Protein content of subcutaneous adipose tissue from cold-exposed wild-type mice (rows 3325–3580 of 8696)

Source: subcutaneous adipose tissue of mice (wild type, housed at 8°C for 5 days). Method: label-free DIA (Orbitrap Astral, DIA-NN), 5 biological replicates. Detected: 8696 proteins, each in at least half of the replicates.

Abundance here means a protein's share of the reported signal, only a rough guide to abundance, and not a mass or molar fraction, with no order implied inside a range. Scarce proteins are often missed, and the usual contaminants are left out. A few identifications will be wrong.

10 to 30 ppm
symbol	description
Abcb8	Mitochondrial potassium channel ATP-binding subunit
Abcg2	Broad substrate specificity ATP-binding cassette transporter ABCG2
Acap2	Arf-GAP with coiled-coil, ANK repeat and PH domain-containing protein 2
Acy1	Aminoacylase-1
Adam17	Disintegrin and metalloproteinase domain-containing protein 17
Adam9	Disintegrin and metalloproteinase domain-containing protein 9
Adcy5	Adenylate cyclase type 5
Ado	2-aminoethanethiol dioxygenase
Adss1	Adenylosuccinate synthetase isozyme 1
Angptl2	Angiopoietin-related protein 2
Anks1a	Ankyrin repeat and SAM domain-containing protein 1A
Ap5z1	AP-5 complex subunit zeta-1
Arfgap2	ADP-ribosylation factor GTPase-activating protein 2
Arsb	Arylsulfatase B
As3mt	Arsenite methyltransferase
Ascc1	Activating signal cointegrator 1 complex subunit 1
Atg12	Ubiquitin-like protein ATG12
Atp11c	Phospholipid-transporting ATPase 11C
Atp7a	Copper-transporting ATPase 1
Bcap29	B-cell receptor-associated protein 29
Bcl2	Apoptosis regulator Bcl-2
Brat1	Integrator complex assembly factor BRAT1
Ccdc90b	Coiled-coil domain-containing protein 90B, mitochondrial
Ccny	Cyclin-Y
Cd44	CD44 antigen
Cdc73	Parafibromin
Cdk5rap3	CDK5 regulatory subunit-associated protein 3
Cirbp	Cold-inducible RNA-binding protein
Cldn5	Claudin-5
Cnn3	Calponin-3
Cnpy2	Protein canopy homolog 2
Cntfr	Ciliary neurotrophic factor receptor subunit alpha
Cog3	Conserved oligomeric Golgi complex subunit 3
Col12a1	Collagen alpha-1(XII) chain
Commd5	COMM domain-containing protein 5
Coq10b	Coenzyme Q-binding protein COQ10 homolog B, mitochondrial
Cox15	Heme A synthase COX15
Cox20	Cytochrome c oxidase assembly protein COX20, mitochondrial
Creld2	Protein disulfide isomerase Creld2
Cryzl1	Quinone oxidoreductase-like protein 1
Ctdspl	CTD small phosphatase-like protein
Cul4a	Cullin-4A
Cyba	Cytochrome b-245 light chain
Cyfip2	Cytoplasmic FMR1-interacting protein 2
Daam1	Disheveled-associated activator of morphogenesis 1
Daglb	Diacylglycerol lipase-beta
Dapk3	Death-associated protein kinase 3
Dctn5	Dynactin subunit 5
Degs1	Sphingolipid delta(4)-desaturase DES1
Dera	Deoxyribose-phosphate aldolase
Dhrs11	Dehydrogenase/reductase SDR family member 11
Dhrs3	Short-chain dehydrogenase/reductase 3
Dhx32	Putative pre-mRNA-splicing factor ATP-dependent RNA helicase DHX32
Dip2a	Disco-interacting protein 2 homolog A
Dis3	Exosome complex exonuclease RRP44
Dkc1	H/ACA ribonucleoprotein complex subunit DKC1
Dmgdh	Dimethylglycine dehydrogenase, mitochondrial
Dmxl1	DmX-like protein 1
Dnajb12	DnaJ homolog subfamily B member 12
Dnajc25	DnaJ homolog subfamily C member 25
Dok2	Docking protein 2
Drg1	Developmentally-regulated GTP-binding protein 1
Dtx3l	E3 ubiquitin-protein ligase DTX3L
Dusp23	Dual specificity protein phosphatase 23
Dynlt1	Dynein light chain Tctex-type 1
Edc4	Enhancer of mRNA-decapping protein 4
Efnb1	Ephrin-B1
Ei24	Etoposide-induced protein 2.4
Eif1ax	Eukaryotic translation initiation factor 1A, X-chromosomal
Eif2b1	Translation initiation factor eIF2B subunit alpha
Eif2b5	Translation initiation factor eIF2B subunit epsilon
Elp3	Elongator complex protein 3
Emc4	ER membrane protein complex subunit 4
Ensa	Alpha-endosulfine
Epb41l3	Band 4.1-like protein 3
Erg	Transcriptional regulator ERG
Ethe1	Persulfide dioxygenase ETHE1, mitochondrial
Exoc3l1	Exocyst complex component 3-like protein
Exoc6b	Exocyst complex component 6B
Exosc10	Exosome complex component 10
F3	Tissue factor
Fadd	FAS-associated death domain protein
Far1	Fatty acyl-CoA reductase 1
Fbxo22	F-box only protein 22
Fcgrt	IgG receptor FcRn large subunit p51
Fgd5	FYVE, RhoGEF and PH domain-containing protein 5
Fgf1	Fibroblast growth factor 1
Fmnl3	Formin-like protein 3
Frmd8	FERM domain-containing protein 8
Gadd45gip1	Large ribosomal subunit protein mL64
Get4	Golgi to ER traffic protein 4 homolog
Gfm2	Ribosome-releasing factor 2, mitochondrial
Ggct	Gamma-glutamylcyclotransferase
Gla	Alpha-galactosidase A
Gna12	Guanine nucleotide-binding protein subunit alpha-12
Golph3	Golgi phosphoprotein 3
Hnrnpdl	Heterogeneous nuclear ribonucleoprotein D-like
Hoga1	4-hydroxy-2-oxoglutarate aldolase, mitochondrial
Htatsf1	17S U2 SnRNP complex component HTATSF1
Htra2	Serine protease HTRA2, mitochondrial
Ifnar2	Interferon alpha/beta receptor 2
Igfbp7	Insulin-like growth factor-binding protein 7
Igtp	Immunity-related GTPase family M protein 3
Impact	Protein IMPACT
Irf3	Interferon regulatory factor 3
Kcnj8	ATP-sensitive inward rectifier potassium channel 8
Lama5	Laminin subunit alpha-5
Lancl2	LanC-like protein 2
Larp4	La-related protein 4
Lemd3	Inner nuclear membrane protein Man1
Lmbrd1	Lysosomal cobalamin transport escort protein LMBD1
Lrrfip1	Leucine-rich repeat flightless-interacting protein 1
Lrrfip2	Leucine-rich repeat flightless-interacting protein 2
Luc7l2	Putative RNA-binding protein Luc7-like 2
Map4k4	Mitogen-activated protein kinase kinase kinase kinase 4
Marveld1	MARVEL domain-containing protein 1
Mcm2	DNA replication licensing factor MCM2
Met	Hepatocyte growth factor receptor
Micu1	Calcium uptake protein 1, mitochondrial
Mief1	Mitochondrial dynamics protein MID51
Mink1	Misshapen-like kinase 1
Mmgt1	ER membrane protein complex subunit 5
Mocs1	Molybdenum cofactor biosynthesis protein 1
Mroh1	Maestro heat-like repeat-containing protein family member 1
Mrpl15	Large ribosomal subunit protein uL15m
Mrpl39	Large ribosomal subunit protein mL39
Mrpl43	Large ribosomal subunit protein mL43
Mrpl9	Large ribosomal subunit protein bL9m
Mrps11	Small ribosomal subunit protein uS11m
Mrps25	Small ribosomal subunit protein mS25
Msi2	RNA-binding protein Musashi homolog 2
Mta1	Metastasis-associated protein MTA1
Myo9b	Unconventional myosin-IXb
Naa10	N-alpha-acetyltransferase 10
Ncam1	Neural cell adhesion molecule 1
Ndrg3	Protein NDRG3
Ndufaf1	Complex I intermediate-associated protein 30, mitochondrial
Nedd8	Ubiquitin-like protein NEDD8
Nnat	Neuronatin
Nubpl	Iron-sulfur cluster transfer protein NUBPL
Nup214	Nuclear pore complex protein Nup214
Nup37	Nucleoporin Nup37
Nup58	Nucleoporin p58/p45
Osbpl3	Oxysterol-binding protein-related protein 3
P4ha2	Prolyl 4-hydroxylase subunit alpha-2
Pcm1	Pericentriolar material 1 protein
Pcmt1	Protein-L-isoaspartate(D-aspartate) O-methyltransferase
Pdp2	[Pyruvate dehydrogenase [acetyl-transferring]]-phosphatase 2, mitochondrial
Pelo	Protein pelota homolog
Pex12	Peroxisome assembly protein 12
Pex2	Peroxisome biogenesis factor 2
Phospho1	Phosphoethanolamine/phosphocholine phosphatase
Phyhd1	Phytanoyl-CoA dioxygenase domain-containing protein 1
Pigu	GPI-anchor transamidase component PIGU
Pik3c2a	Phosphatidylinositol 4-phosphate 3-kinase C2 domain-containing subunit alpha
Plcg2	1-phosphatidylinositol 4,5-bisphosphate phosphodiesterase gamma-2
Plxna1	Plexin-A1
Podxl	Podocalyxin
Ppme1	Protein phosphatase methylesterase 1
Ppp1r12c	Protein phosphatase 1 regulatory subunit 12C
Ppp3cb	Serine/threonine-protein phosphatase 2B catalytic subunit beta isoform
Prmt3	Protein arginine N-methyltransferase 3
Proc	Vitamin K-dependent protein C
Ptprd	Receptor-type tyrosine-protein phosphatase delta
Ptprg	Receptor-type tyrosine-protein phosphatase gamma
Pttg1ip	Pituitary tumor-transforming gene 1 protein-interacting protein
Pum1	Pumilio homolog 1
Pxmp4	Peroxisomal membrane protein 4
Q6PIU9	Uncharacterized protein FLJ45252 homolog
Rab30	Ras-related protein Rab-30
Rabep1	Rab GTPase-binding effector protein 1
Rabl6	Rab-like protein 6
Raf1	RAF proto-oncogene serine/threonine-protein kinase
Relch	RAB11-binding protein RELCH
Rhot2	Mitochondrial Rho GTPase 2
Ripk1	Receptor-interacting serine/threonine-protein kinase 1
Rnmt	mRNA cap guanine-N(7) methyltransferase
Rpa2	Replication protein A 32 kDa subunit
Rpl37	Large ribosomal subunit protein eL37
Rpl37a	Large ribosomal subunit protein eL43
S100a9	Protein S100-A9
Saraf	Store-operated calcium entry-associated regulatory factor
Sart3	Spliceosome associated factor 3, U4/U6 recycling protein
Scamp1	Secretory carrier-associated membrane protein 1
Sco2	Protein SCO2 homolog, mitochondrial
Scyl2	SCY1-like protein 2
Sec14l2	SEC14-like protein 2
Sec14l4	SEC14-like protein 4
Selenoo	Protein adenylyltransferase SelO, mitochondrial
Selenot	Thioredoxin reductase-like selenoprotein T
Serpina7	Thyroxine-binding globulin
Sf3a3	Splicing factor 3A subunit 3
Sh3bp5l	SH3 domain-binding protein 5-like
Sil1	Nucleotide exchange factor SIL1
Sirt5	NAD-dependent protein deacylase sirtuin-5, mitochondrial
Slc25a13	Electrogenic aspartate/glutamate antiporter SLC25A13, mitochondrial
Slc29a1	Equilibrative nucleoside transporter 1
Slc9a9	Sodium/hydrogen exchanger 9
Slirp	SRA stem-loop-interacting RNA-binding protein, mitochondrial
Smap2	Stromal membrane-associated protein 2
Smyd5	Protein-lysine N-trimethyltransferase SMYD5
Snap29	Synaptosomal-associated protein 29
Spata22	Spermatogenesis-associated protein 22
Sptlc1	Serine palmitoyltransferase 1
Sra1	Steroid receptor RNA activator 1
Srsf4	Serine/arginine-rich splicing factor 4
Ssrp1	FACT complex subunit SSRP1
Stab1	Stabilin-1
Stam	Signal transducing adapter molecule 1
Stambp	STAM-binding protein
Stk38	Serine/threonine-protein kinase 38
Stx17	Syntaxin-17
Sun1	SUN domain-containing protein 1
Supt5h	Transcription elongation factor SPT5
Syne1	Nesprin-1
Synj2bp	Synaptojanin-2-binding protein
Tax1bp1	Tax1-binding protein 1 homolog
Tbc1d13	TBC1 domain family member 13
Tesk2	Dual specificity testis-specific protein kinase 2
Tfe3	Transcription factor E3
Thbs3	Thrombospondin-3
Tial1	Nucleolysin TIAR
Tigar	Fructose-2,6-bisphosphatase TIGAR
Timm29	Mitochondrial import inner membrane translocase subunit Tim29
Tmem234	Transmembrane protein 234
Tnnt3	Troponin T, fast skeletal muscle
Tnpo2	Transportin-2
Top3b	DNA topoisomerase 3-beta-1
Tpm2	Tropomyosin beta chain
Tpmt	Thiopurine S-methyltransferase
Trappc2	Trafficking protein particle complex subunit 2
Trim21	E3 ubiquitin-protein ligase TRIM21
Trip12	E3 ubiquitin-protein ligase TRIP12
Trmt10c	tRNA methyltransferase 10 homolog C
Trmt2a	tRNA (uracil-5-)-methyltransferase homolog A
Trpv2	Transient receptor potential cation channel subfamily V member 2
Txnrd3	Thioredoxin reductase 3
Tyw5	tRNA wybutosine-synthesizing protein 5
Uba7	Ubiquitin-like modifier-activating enzyme 7
Ube4b	Ubiquitin conjugation factor E4 B
Ubfd1	Ubiquitin domain-containing protein UBFD1
Unc93b1	Protein unc-93 homolog B1
Uroc1	Urocanate hydratase
Usp19	Ubiquitin carboxyl-terminal hydrolase 19
Vamp2	Vesicle-associated membrane protein 2
Vezt	Vezatin
Vldlr	Very low-density lipoprotein receptor
Vps50	Syndetin
Vps52	Vacuolar protein sorting-associated protein 52 homolog
Vps8	Vacuolar protein sorting-associated protein 8 homolog
Wdr44	WD repeat-containing protein 44
Wipi1	WD repeat domain phosphoinositide-interacting protein 1
Wwox	WW domain-containing oxidoreductase
Ybx3	Y-box-binding protein 3
Ythdf3	YTH domain-containing family protein 3
Zzef1	Zinc finger ZZ-type and EF-hand domain-containing protein 1